# yciD (Outer membrane protein W colicin S4 receptor putative transport protein) in Klebsiella pneumoniae

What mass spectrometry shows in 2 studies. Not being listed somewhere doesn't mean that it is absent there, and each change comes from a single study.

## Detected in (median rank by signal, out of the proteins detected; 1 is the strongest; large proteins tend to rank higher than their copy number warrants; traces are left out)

cultured cells	no. 1100 of 2000 (1 study)

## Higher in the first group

PaDBS1R1 (5.8 µmol/L) vs untreated, in sensitive strain [PaDBS1R1-sensitive Klebsiella pneumoniae grown in LB medium]: 4.4x (n=3)

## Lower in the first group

resistant vs sensitive strain, both grown with 5.8 µmol/L PaDBS1R1 [PaDBS1R1-resistant Klebsiella pneumoniae grown in LB medium vs PaDBS1R1-sensitive Klebsiella pneumoniae grown in LB medium]: 4.4x (n=3)